At4g28400 – Probable protein phosphatase 2C 58, Arabidopsis thaliana [Q93YW5]

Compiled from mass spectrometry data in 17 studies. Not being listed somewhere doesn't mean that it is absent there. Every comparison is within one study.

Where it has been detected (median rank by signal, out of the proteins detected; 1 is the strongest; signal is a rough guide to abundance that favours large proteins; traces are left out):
- leaf	no. 1300 of 3300 (4 studies, 690 to 2500)
- seedling	no. 2100 of 6100 (3 studies, 1600 to 4100)
- leaf epidermis (Arabidopsis thaliana with Fusarium graminearum)	no. 1700 of 3600 (1 study)
- leaf epidermis	no. 2000 of 3700 (1 study)
- whole plant	no. 2800 of 7300 (2 studies, 1500 to 4100)
- cell suspension culture	no. 3000 of 4800 (1 study)

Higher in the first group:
- Arabidopsis thaliana Col-0 plants; nitrogen starvation vs control with nitrogen: 1.7x (n=4)
- Arabidopsis thaliana plants; nitrogen starvation vs control with nitrogen, in atg5 knockout: 2.9x (n=4)
- Arabidopsis thaliana plants; nitrogen starvation vs control with nitrogen, in atg7 knockout: 1.9x (n=4)
- Arabidopsis thaliana plants; nitrogen starvation vs control with nitrogen, in atg8 nine-gene mutant: 2.1x (n=4)

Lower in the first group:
- seedlings of Arabidopsis thaliana Col-0; 150 mM NaCl for 2 days vs untreated, in Col-0: 1.6x (n=3)

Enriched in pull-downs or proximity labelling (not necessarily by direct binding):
- streptavidin-enriched biotinylated proteins from aerial parts of estradiol-induced transgenic Arabidopsis thaliana plants; MKK1-TurboID pull-down vs TurboID alone: quantified only in MKK1-TurboID (n=3)
- streptavidin-enriched biotinylated proteins from aerial parts of estradiol-induced transgenic Arabidopsis thaliana plants; MKK2-TurboID pull-down vs TurboID alone: quantified only in MKK2-TurboID (n=3)
- transgenic Arabidopsis thaliana seedlings expressing TurboID fusions, grown 16 days on 14N or 15N medium; BIN2-YFP-TurboID vs YFP-YFP-TurboID proximity labeling: 11x (n=2)
- streptavidin pull-downs from biotin-treated 7-day-old Arabidopsis thaliana seedlings; GBPL3-TurboID-3HA pull-down vs wild-type control pull-down: quantified only in GBPL3 bait (n=2)
- streptavidin pull-downs of biotinylated proteins from 4-day-old Arabidopsis thaliana seedlings; PNET1-TurboID pull-down vs wild type: quantified only in PNET1-TurboID (n=2)
- streptavidin pull-downs from biotin-treated Col-0 seedlings expressing TurboID-YFP-LTI6b vs streptavidin pull-downs from biotin-treated Col-0 seedlings without TurboID construct; TurboID-YFP-LTI6b pull-down vs untagged Col-0 background: quantified only in LTI6b in Col-0 (n=3)